== EF1G (Elongation factor 1-gamma), Salmo salar [B5X311] ==

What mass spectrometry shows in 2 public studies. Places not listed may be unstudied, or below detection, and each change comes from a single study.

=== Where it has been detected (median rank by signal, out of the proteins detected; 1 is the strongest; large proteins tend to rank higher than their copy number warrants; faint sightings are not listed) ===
pituitary gland; rank 150 of 9400 (1 study)
telencephalon; rank 410 of 9700 (1 study)
medulla oblongata; rank 460 of 9100 (1 study)
optic tectum; rank 550 of 9400 (1 study)
cerebellum; rank 560 of 9300 (1 study)
skin mucus; rank 300 of 860 (1 study)